## Zymomonas mobilis ZMO1849 (Alginate export domain-containing protein)

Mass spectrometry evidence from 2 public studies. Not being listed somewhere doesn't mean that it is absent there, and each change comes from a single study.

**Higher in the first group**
• Zymomonas mobilis ZM4 cells grown in rich medium with glucose | aerobic vs anaerobic growth, rich medium, growth phase | quantified only in RMG aerobic growth (n=3)
• Zymomonas mobilis ZM4 cells grown in rich medium with glucose | aerobic vs anaerobic growth, rich medium, stationary phase | quantified only in RMG aerobic stationary (n=3)
• Zymomonas mobilis ZM4 cells grown in minimal medium with glucose vs Zymomonas mobilis ZM4 cells grown in rich medium with glucose | minimal vs rich medium, anaerobic, growth phase | quantified only in MMG anaerobic growth (n=3)
• Zymomonas mobilis ZM4 cells grown in minimal medium with glucose vs Zymomonas mobilis ZM4 cells grown in rich medium with glucose | minimal vs rich medium, anaerobic, stationary phase | quantified only in MMG anaerobic stationary (n=3)

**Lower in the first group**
• anaerobic minimal-medium cultures of Zymomonas mobilis ZM4 grown on glucose | 6 h vs first sample during ammonium-limited shift to N2 fixation | 1.8x (n=3)